## Caenorhabditis elegans Endo/exonuclease/phosphatase domain-containing protein (CELE_T08B6.4) [O44527]

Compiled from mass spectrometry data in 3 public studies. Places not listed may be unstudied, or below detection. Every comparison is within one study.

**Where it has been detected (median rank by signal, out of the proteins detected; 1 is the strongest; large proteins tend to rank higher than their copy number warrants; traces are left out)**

- young adult — rank 2500 of 5400 (1 study)

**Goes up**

- adult day 10 vs adult day 5 — single whole adult Caenorhabditis elegans worms — 1.9x (n=10)
- 200 µg/mL silica nanoparticles vs water mock control — whole 4-day-old adult Caenorhabditis elegans EG1285 unc-47p::GFP GABAergic reporter worms — 3x (n=6)